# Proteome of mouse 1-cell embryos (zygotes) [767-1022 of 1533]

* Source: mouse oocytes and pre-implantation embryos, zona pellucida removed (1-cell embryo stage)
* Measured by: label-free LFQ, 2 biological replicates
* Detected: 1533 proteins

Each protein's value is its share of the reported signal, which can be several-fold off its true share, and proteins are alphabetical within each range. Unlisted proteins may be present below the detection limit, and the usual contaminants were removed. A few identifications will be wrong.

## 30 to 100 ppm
{"symbol": "Aars1", "protein name": "Alanine--tRNA ligase, cytoplasmic"}
{"symbol": "Abcf3", "protein name": "ATP-binding cassette sub-family F member 3"}
{"symbol": "Acot7", "protein name": "Cytosolic acyl coenzyme A thioester hydrolase"}
{"symbol": "Actr1a/Actr1b", "protein name": "Alpha-centractin"}
{"symbol": "Adpgk", "protein name": "ADP-dependent glucokinase"}
{"symbol": "Aimp1", "protein name": "Aminoacyl tRNA synthase complex-interacting multifunctional protein 1"}
{"symbol": "Aip", "protein name": "AH receptor-interacting protein"}
{"symbol": "Anp32a", "protein name": "Acidic leucine-rich nuclear phosphoprotein 32 family member A"}
{"symbol": "Ap2a2", "protein name": "AP-2 complex subunit alpha-2"}
{"symbol": "Ap2b1", "protein name": "AP-2 complex subunit beta"}
{"symbol": "Arih1", "protein name": "E3 ubiquitin-protein ligase ARIH1"}
{"symbol": "Arl6ip1", "protein name": "ADP-ribosylation factor-like protein 6-interacting protein 1"}
{"symbol": "Armc1", "protein name": "Armadillo repeat-containing protein 1"}
{"symbol": "Atad1", "protein name": "Outer mitochondrial transmembrane helix translocase"}
{"symbol": "Atl2", "protein name": "Atlastin-2"}
{"symbol": "Atl3", "protein name": "Atlastin-3"}
{"symbol": "Bag6", "protein name": "Large proline-rich protein BAG6"}
{"symbol": "Bola2", "protein name": "BolA-like protein 2"}
{"symbol": "Camk2g", "protein name": "Calcium/calmodulin-dependent protein kinase type II subunit gamma"}
{"symbol": "Ccndbp1", "protein name": "Cyclin-D1-binding protein 1"}
{"symbol": "Cdc37", "protein name": "Hsp90 co-chaperone Cdc37"}
{"symbol": "Ciao1", "protein name": "Probable cytosolic iron-sulfur protein assembly protein CIAO1"}
{"symbol": "Cit", "protein name": "Citron Rho-interacting kinase"}
{"symbol": "Clpb", "protein name": "Mitochondrial disaggregase"}
{"symbol": "Clybl", "protein name": "Citramalyl-CoA lyase, mitochondrial"}
{"symbol": "Cnot7", "protein name": "CCR4-NOT transcription complex subunit 7"}
{"symbol": "Cnpy4", "protein name": "Protein canopy homolog 4"}
{"symbol": "Copg2", "protein name": "Coatomer subunit gamma-2"}
{"symbol": "Cox6c", "protein name": "Cytochrome c oxidase subunit 6C"}
{"symbol": "Crabp2", "protein name": "Cellular retinoic acid-binding protein 2"}
{"symbol": "Crk", "protein name": "Adapter molecule crk"}
{"symbol": "Ctbp2", "protein name": "C-terminal-binding protein 2"}
{"symbol": "Ctnna1", "protein name": "Catenin alpha-1"}
{"symbol": "Ctnnb1", "protein name": "Catenin beta-1"}
{"symbol": "Ctps2", "protein name": "CTP synthase 2"}
{"symbol": "Dnajb6", "protein name": "DnaJ homolog subfamily B member 6"}
{"symbol": "Dnajc3", "protein name": "DnaJ homolog subfamily C member 3"}
{"symbol": "Dtymk", "protein name": "Thymidylate kinase"}
{"symbol": "Dync1li1", "protein name": "Cytoplasmic dynein 1 light intermediate chain 1"}
{"symbol": "Dynll1", "protein name": "Dynein light chain 1, cytoplasmic"}
{"symbol": "Eci1", "protein name": "Enoyl-CoA delta isomerase 1, mitochondrial"}
{"symbol": "Eef2k", "protein name": "Eukaryotic elongation factor 2 kinase"}
{"symbol": "Ehd4", "protein name": "EH domain-containing protein 4"}
{"symbol": "Eif2b1", "protein name": "Translation initiation factor eIF2B subunit alpha"}
{"symbol": "Eif3a", "protein name": "Eukaryotic translation initiation factor 3 subunit A"}
{"symbol": "Eif3i", "protein name": "Eukaryotic translation initiation factor 3 subunit I"}
{"symbol": "Eif3j1/Eif3j2", "protein name": "Eukaryotic translation initiation factor 3 subunit J-A"}
{"symbol": "Eif4g2", "protein name": "Eukaryotic translation initiation factor 4 gamma 2"}
{"symbol": "Eif5", "protein name": "Eukaryotic translation initiation factor 5"}
{"symbol": "Elavl2/Elavl4", "protein name": "ELAV-like protein 2"}
{"symbol": "Ero1b", "protein name": "ERO1-like protein beta"}
{"symbol": "Esd", "protein name": "S-formylglutathione hydrolase"}
{"symbol": "Etf1", "protein name": "Eukaryotic peptide chain release factor subunit 1"}
{"symbol": "Faah", "protein name": "Fatty-acid amide hydrolase 1"}
{"symbol": "Fbp2", "protein name": "Fructose-1,6-bisphosphatase isozyme 2"}
{"symbol": "Fkbp1a", "protein name": "Peptidyl-prolyl cis-trans isomerase FKBP1A"}
{"symbol": "Fmnl3", "protein name": "Formin-like protein 3"}
{"symbol": "Fpgs", "protein name": "Folylpolyglutamate synthase, mitochondrial"}
{"symbol": "Fsd1", "protein name": "Fibronectin type III and SPRY domain-containing protein 1"}
{"symbol": "Gfpt1", "protein name": "Glutamine--fructose-6-phosphate aminotransferase [isomerizing] 1"}
{"symbol": "Glud1", "protein name": "Glutamate dehydrogenase 1, mitochondrial"}
{"symbol": "Gnai2", "protein name": "Guanine nucleotide-binding protein G(i) subunit alpha-2"}
{"symbol": "Gnb1", "protein name": "Guanine nucleotide-binding protein G(I)/G(S)/G(T) subunit beta-1"}
{"symbol": "Grpel1", "protein name": "GrpE protein homolog 1, mitochondrial"}
{"symbol": "Gsr", "protein name": "Glutathione reductase, mitochondrial"}
{"symbol": "Gsta1/Gsta2", "protein name": "Glutathione S-transferase A1"}
{"symbol": "Hdlbp", "protein name": "Vigilin"}
{"symbol": "Hectd1", "protein name": "E3 ubiquitin-protein ligase HECTD1"}
{"symbol": "Hmox2", "protein name": "Heme oxygenase 2"}
{"symbol": "Hnrnpf", "protein name": "Heterogeneous nuclear ribonucleoprotein F"}
{"symbol": "Hscb", "protein name": "Iron-sulfur cluster co-chaperone protein HscB"}
{"symbol": "Iars2", "protein name": "Isoleucine--tRNA ligase, mitochondrial"}
{"symbol": "Ifit1", "protein name": "Antiviral innate immune response effector IFIT1"}
{"symbol": "Ipo7", "protein name": "Importin-7"}
{"symbol": "Ist1", "protein name": "IST1 homolog"}
{"symbol": "Ivd", "protein name": "Isovaleryl-CoA dehydrogenase, mitochondrial"}
{"symbol": "Kntc1", "protein name": "Kinetochore-associated protein 1"}
{"symbol": "Lamtor2", "protein name": "Ragulator complex protein LAMTOR2"}
{"symbol": "Lars1", "protein name": "Leucine--tRNA ligase, cytoplasmic"}
{"symbol": "Letm1", "protein name": "Mitochondrial proton/calcium exchanger protein"}
{"symbol": "Lhpp", "protein name": "Phospholysine phosphohistidine inorganic pyrophosphate phosphatase"}
{"symbol": "Lpcat1", "protein name": "Lysophosphatidylcholine acyltransferase 1"}
{"symbol": "Lpin2", "protein name": "Phosphatidate phosphatase LPIN2"}
{"symbol": "Lsm7", "protein name": "U6 snRNA-associated Sm-like protein LSm7"}
{"symbol": "Lypla2", "protein name": "Acyl-protein thioesterase 2"}
{"symbol": "Lyplal1", "protein name": "Lysophospholipase-like protein 1"}
{"symbol": "Map2k1", "protein name": "Dual specificity mitogen-activated protein kinase kinase 1"}
{"symbol": "Mapk3", "protein name": "Mitogen-activated protein kinase 3"}
{"symbol": "Mcm2", "protein name": "DNA replication licensing factor MCM2"}
{"symbol": "Mcm3", "protein name": "DNA replication licensing factor MCM3"}
{"symbol": "Mcm6", "protein name": "DNA replication licensing factor MCM6"}
{"symbol": "Micu1", "protein name": "Calcium uptake protein 1, mitochondrial"}
{"symbol": "Mthfd1l", "protein name": "Monofunctional C1-tetrahydrofolate synthase, mitochondrial"}
{"symbol": "Mtx2", "protein name": "Metaxin-2"}
{"symbol": "Myo6", "protein name": "Unconventional myosin-VI"}
{"symbol": "Naa16", "protein name": "N-alpha-acetyltransferase 16, NatA auxiliary subunit"}
{"symbol": "Napa", "protein name": "Alpha-soluble NSF attachment protein"}
{"symbol": "Nars1", "protein name": "Asparagine--tRNA ligase, cytoplasmic"}
{"symbol": "Ndufa13", "protein name": "NADH dehydrogenase [ubiquinone] 1 alpha subcomplex subunit 13"}
{"symbol": "Ndufb10", "protein name": "NADH dehydrogenase [ubiquinone] 1 beta subcomplex subunit 10"}
{"symbol": "Ndufb5", "protein name": "NADH dehydrogenase [ubiquinone] 1 beta subcomplex subunit 5, mitochondrial"}
{"symbol": "Ndufs3", "protein name": "NADH dehydrogenase [ubiquinone] iron-sulfur protein 3, mitochondrial"}
{"symbol": "Nfs1", "protein name": "Cysteine desulfurase"}
{"symbol": "Nlrp9c", "protein name": "NACHT, LRR and PYD domains-containing protein 9C"}
{"symbol": "Npm1", "protein name": "Nucleophosmin"}
{"symbol": "Nrdc", "protein name": "Nardilysin"}
{"symbol": "Nt5c2", "protein name": "Cytosolic purine 5'-nucleotidase"}
{"symbol": "Nucb1", "protein name": "Nucleobindin-1"}
{"symbol": "Nup35", "protein name": "Nucleoporin NUP35"}
{"symbol": "Oat", "protein name": "Ornithine aminotransferase, mitochondrial"}
{"symbol": "Ola1", "protein name": "Obg-like ATPase 1"}
{"symbol": "Osbpl8", "protein name": "Oxysterol-binding protein-related protein 8"}
{"symbol": "Ostf1", "protein name": "Osteoclast-stimulating factor 1"}
{"symbol": "Paics", "protein name": "Bifunctional phosphoribosylaminoimidazole carboxylase/phosphoribosylaminoimidazole succinocarboxamide synthetase"}
{"symbol": "Parl", "protein name": "Presenilin-associated rhomboid-like protein, mitochondrial"}
{"symbol": "Pcca", "protein name": "Propionyl-CoA carboxylase alpha chain, mitochondrial"}
{"symbol": "Pccb", "protein name": "Propionyl-CoA carboxylase beta chain, mitochondrial"}
{"symbol": "Pdlim1", "protein name": "PDZ and LIM domain protein 1"}
{"symbol": "Pdxdc1", "protein name": "Pyridoxal-dependent decarboxylase domain-containing protein 1"}
{"symbol": "Pex11b", "protein name": "Peroxisomal membrane protein 11B"}
{"symbol": "Pex14", "protein name": "Peroxisomal membrane protein PEX14"}
{"symbol": "Pfkl", "protein name": "ATP-dependent 6-phosphofructokinase, liver type"}
{"symbol": "Pgd", "protein name": "6-phosphogluconate dehydrogenase, decarboxylating"}
{"symbol": "Pgp", "protein name": "Glycerol-3-phosphate phosphatase"}
{"symbol": "Pgrmc2", "protein name": "Membrane-associated progesterone receptor component 2"}
{"symbol": "Pigs", "protein name": "GPI-anchor transamidase component PIGS"}
{"symbol": "Pik3r1", "protein name": "Phosphatidylinositol 3-kinase regulatory subunit alpha"}
{"symbol": "Pik3r4", "protein name": "Phosphoinositide 3-kinase regulatory subunit 4"}
{"symbol": "Pisd", "protein name": "Phosphatidylserine decarboxylase proenzyme, mitochondrial"}
{"symbol": "Plin3", "protein name": "Perilipin-3"}
{"symbol": "Ppid", "protein name": "Peptidyl-prolyl cis-trans isomerase D"}
{"symbol": "Ppme1", "protein name": "Protein phosphatase methylesterase 1"}
{"symbol": "Ppp1cc", "protein name": "Serine/threonine-protein phosphatase PP1-gamma catalytic subunit"}
{"symbol": "Prdx6", "protein name": "Peroxiredoxin-6"}
{"symbol": "Prxl2a", "protein name": "Peroxiredoxin-like 2A"}
{"symbol": "Psmb2", "protein name": "Proteasome subunit beta type-2"}
{"symbol": "Psmc3", "protein name": "26S proteasome regulatory subunit 6A"}
{"symbol": "Psmd12", "protein name": "26S proteasome non-ATPase regulatory subunit 12"}
{"symbol": "Psmd7", "protein name": "26S proteasome non-ATPase regulatory subunit 7"}
{"symbol": "Psmd8", "protein name": "26S proteasome non-ATPase regulatory subunit 8"}
{"symbol": "Psme3", "protein name": "Proteasome activator complex subunit 3"}
{"symbol": "Ptgr1", "protein name": "Prostaglandin reductase 1"}
{"symbol": "Ptpn11", "protein name": "Tyrosine-protein phosphatase non-receptor type 11"}
{"symbol": "Puf60", "protein name": "Poly(U)-binding-splicing factor PUF60"}
{"symbol": "Rab4b", "protein name": "Ras-related protein Rab-4B"}
{"symbol": "Rab5a", "protein name": "Ras-related protein Rab-5A"}
{"symbol": "Rab8a", "protein name": "Ras-related protein Rab-8A"}
{"symbol": "Rala", "protein name": "Ras-related protein Ral-A"}
{"symbol": "Rap1gds1", "protein name": "Rap1 GTPase-GDP dissociation stimulator 1"}
{"symbol": "Rbpms2", "protein name": "RNA-binding protein with multiple splicing 2"}
{"symbol": "Relch", "protein name": "RAB11-binding protein RELCH"}
{"symbol": "Rfk", "protein name": "Riboflavin kinase"}
{"symbol": "Rmdn1", "protein name": "Regulator of microtubule dynamics protein 1"}
{"symbol": "Rmdn3", "protein name": "Regulator of microtubule dynamics protein 3"}
{"symbol": "Rnf170", "protein name": "E3 ubiquitin-protein ligase RNF170"}
{"symbol": "Rpl10/Rpl10l", "protein name": "Large ribosomal subunit protein uL16"}
{"symbol": "Rpl13", "protein name": "Large ribosomal subunit protein eL13"}
{"symbol": "Rpl22", "protein name": "Large ribosomal subunit protein eL22"}
{"symbol": "Rpl24", "protein name": "Large ribosomal subunit protein eL24"}
{"symbol": "Rpl26", "protein name": "Large ribosomal subunit protein uL24"}
{"symbol": "Rpl27a", "protein name": "Large ribosomal subunit protein uL15"}
{"symbol": "Rpl28", "protein name": "Large ribosomal subunit protein eL28"}
{"symbol": "Rpl3", "protein name": "Large ribosomal subunit protein uL3"}
{"symbol": "Rpl31", "protein name": "Large ribosomal subunit protein eL31"}
{"symbol": "Rpl35a", "protein name": "Large ribosomal subunit protein eL33"}
{"symbol": "Rpl36a", "protein name": "Large ribosomal subunit protein eL42"}
{"symbol": "Rpl6", "protein name": "Large ribosomal subunit protein eL6"}
{"symbol": "Rps21", "protein name": "Small ribosomal subunit protein eS21"}
{"symbol": "Rps27", "protein name": "Small ribosomal subunit protein eS27"}
{"symbol": "Rps28", "protein name": "Small ribosomal subunit protein eS28"}
{"symbol": "Ruvbl2", "protein name": "RuvB-like 2"}
{"symbol": "Sbds", "protein name": "Ribosome maturation protein SBDS"}
{"symbol": "Sdf2l1", "protein name": "Stromal cell-derived factor 2-like protein 1"}
{"symbol": "Sdhb", "protein name": "Succinate dehydrogenase [ubiquinone] iron-sulfur subunit, mitochondrial"}
{"symbol": "Sec11a", "protein name": "Signal peptidase complex catalytic subunit SEC11A"}
{"symbol": "Sec13", "protein name": "Protein SEC13 homolog"}
{"symbol": "Sel1l", "protein name": "Protein sel-1 homolog 1"}
{"symbol": "Septin2", "protein name": "Septin-2"}
{"symbol": "Septin7", "protein name": "Septin-7"}
{"symbol": "Serbp1", "protein name": "SERPINE1 mRNA-binding protein 1"}
{"symbol": "Ski", "protein name": "Ski oncogene"}
{"symbol": "Slc25a1", "protein name": "Tricarboxylate transport protein, mitochondrial"}
{"symbol": "Slc25a35", "protein name": "Solute carrier family 25 member 35"}
{"symbol": "Slc30a3", "protein name": "Probable proton-coupled zinc antiporter SLC30A3"}
{"symbol": "Slc44a2", "protein name": "Choline transporter-like protein 2"}
{"symbol": "Snd1", "protein name": "Staphylococcal nuclease domain-containing protein 1"}
{"symbol": "Snx9", "protein name": "Sorting nexin-9"}
{"symbol": "Srprb", "protein name": "Signal recognition particle receptor subunit beta"}
{"symbol": "Srsf3", "protein name": "Serine/arginine-rich splicing factor 3"}
{"symbol": "Ssrp1", "protein name": "FACT complex subunit SSRP1"}
{"symbol": "Stmn1", "protein name": "Stathmin"}
{"symbol": "Strap", "protein name": "Serine-threonine kinase receptor-associated protein"}
{"symbol": "Tacc2", "protein name": "Transforming acidic coiled-coil-containing protein 2"}
{"symbol": "Tardbp", "protein name": "TAR DNA-binding protein 43"}
{"symbol": "Tbcd", "protein name": "Tubulin-specific chaperone D"}
{"symbol": "Tcea1", "protein name": "Transcription elongation factor A protein 1"}
{"symbol": "Tcl1b2", "protein name": "Protein TCL1B2"}
{"symbol": "Timm9", "protein name": "Mitochondrial import inner membrane translocase subunit Tim9"}
{"symbol": "Trap1", "protein name": "Heat shock protein 75 kDa, mitochondrial"}
{"symbol": "Trappc3", "protein name": "Trafficking protein particle complex subunit 3"}
{"symbol": "Tyms", "protein name": "Thymidylate synthase"}
{"symbol": "Ubfd1", "protein name": "Ubiquitin domain-containing protein UBFD1"}
{"symbol": "Ubl4a", "protein name": "Ubiquitin-like protein 4A"}
{"symbol": "Usp14", "protein name": "Ubiquitin carboxyl-terminal hydrolase 14"}
{"symbol": "Vcl", "protein name": "Vinculin"}
{"symbol": "Wars1", "protein name": "Tryptophan--tRNA ligase, cytoplasmic"}
{"symbol": "Zw10", "protein name": "Centromere/kinetochore protein zw10 homolog"}

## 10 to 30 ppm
{"symbol": "Acadsb", "protein": "Short/branched chain specific acyl-CoA dehydrogenase, mitochondrial"}
{"symbol": "Acly", "protein": "ATP-citrate synthase"}
{"symbol": "Adrm1", "protein": "Proteasomal ubiquitin receptor ADRM1"}
{"symbol": "Adsl", "protein": "Adenylosuccinate lyase"}
{"symbol": "Ap1g1", "protein": "AP-1 complex subunit gamma-1"}
{"symbol": "Ap1m1", "protein": "AP-1 complex subunit mu-1"}
{"symbol": "Ap1m2", "protein": "AP-1 complex subunit mu-2"}
{"symbol": "Arhgap1", "protein": "Rho GTPase-activating protein 1"}
{"symbol": "Atic", "protein": "Bifunctional purine biosynthesis protein ATIC"}
{"symbol": "Bpnt1", "protein": "3'(2'),5'-bisphosphate nucleotidase 1"}
{"symbol": "Btg4", "protein": "Protein BTG4"}
{"symbol": "C1qbp", "protein": "Complement component 1 Q subcomponent-binding protein, mitochondrial"}
{"symbol": "Cab39", "protein": "Calcium-binding protein 39"}
{"symbol": "Coasy", "protein": "Bifunctional coenzyme A synthase"}
{"symbol": "Coro1b", "protein": "Coronin-1B"}
{"symbol": "Crip2", "protein": "Cysteine-rich protein 2"}
{"symbol": "Dclk2", "protein": "Serine/threonine-protein kinase DCLK2"}
{"symbol": "Dnaaf5", "protein": "Dynein axonemal assembly factor 5"}
{"symbol": "Eif3m", "protein": "Eukaryotic translation initiation factor 3 subunit M"}
{"symbol": "Emc8", "protein": "ER membrane protein complex subunit 8"}
{"symbol": "Epb41l2", "protein": "Band 4.1-like protein 2"}
{"symbol": "Ftl1", "protein": "Ferritin light chain 1"}
{"symbol": "Gclm", "protein": "Glutamate--cysteine ligase regulatory subunit"}
{"symbol": "Gltp", "protein": "Glycolipid transfer protein"}
{"symbol": "Hadh", "protein": "Hydroxyacyl-coenzyme A dehydrogenase, mitochondrial"}
{"symbol": "Hnrnpd", "protein": "Heterogeneous nuclear ribonucleoprotein D0"}
{"symbol": "Huwe1", "protein": "E3 ubiquitin-protein ligase HUWE1"}
{"symbol": "Kpna6", "protein": "Importin subunit alpha-7"}
{"symbol": "Lsm4", "protein": "U6 snRNA-associated Sm-like protein LSm4"}
{"symbol": "Mpst", "protein": "3-mercaptopyruvate sulfurtransferase"}
{"symbol": "Mtx1", "protein": "Metaxin-1"}
{"symbol": "Ndufb4", "protein": "NADH dehydrogenase [ubiquinone] 1 beta subcomplex subunit 4"}
{"symbol": "Ndufv2", "protein": "NADH dehydrogenase [ubiquinone] flavoprotein 2, mitochondrial"}
{"symbol": "Odf1", "protein": "Outer dense fiber protein 1"}
{"symbol": "Pbdc1", "protein": "Protein PBDC1"}
{"symbol": "Pdpk1", "protein": "3-phosphoinositide-dependent protein kinase 1"}
{"symbol": "Pfdn6", "protein": "Prefoldin subunit 6"}
{"symbol": "Pigk", "protein": "GPI-anchor transamidase"}
{"symbol": "Pik3cd", "protein": "Phosphatidylinositol 4,5-bisphosphate 3-kinase catalytic subunit delta isoform"}
{"symbol": "Pithd1", "protein": "PITH domain-containing protein 1"}
{"symbol": "Pld1", "protein": "Phospholipase D1"}
{"symbol": "Pole3", "protein": "DNA polymerase epsilon subunit 3"}
{"symbol": "Por", "protein": "NADPH--cytochrome P450 reductase"}
{"symbol": "Rab5b", "protein": "Ras-related protein Rab-5B"}
{"symbol": "Rpl35", "protein": "Large ribosomal subunit protein uL29"}
{"symbol": "Rps2", "protein": "Small ribosomal subunit protein uS5"}
{"symbol": "Trappc5", "protein": "Trafficking protein particle complex subunit 5"}
{"symbol": "Uqcrfs1", "protein": "Cytochrome b-c1 complex subunit Rieske, mitochondrial"}
{"symbol": "Ykt6", "protein": "Synaptobrevin homolog YKT6"}